Gallus gallus CPSF4 (Cleavage and polyadenylation specificity factor subunit 4)

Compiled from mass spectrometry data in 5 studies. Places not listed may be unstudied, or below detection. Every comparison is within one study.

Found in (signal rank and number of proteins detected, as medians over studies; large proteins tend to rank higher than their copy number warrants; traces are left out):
* midbrain; no. 2200 of 5800 (1 study)
* bursa of Fabricius (Gallus gallus with Reticuloendotheliosis virus); no. 3100 of 5600 (1 study)
* DT40 cells; no. 3500 of 5100 (2 studies, 2600 to 4300)
* chondrogenic micromass culture; no. 4000 of 5900 (1 study)

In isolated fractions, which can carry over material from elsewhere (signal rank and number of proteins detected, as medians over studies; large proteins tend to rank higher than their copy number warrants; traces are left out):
* DT40 cells, chromatin; no. 1200 of 4200 (1 study)

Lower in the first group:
* chondrogenic micromass cultures from chicken embryonic limb bud chondroprogenitor cells | day 15 vs day 1 of chondrogenic culture | 2.6x (n=3)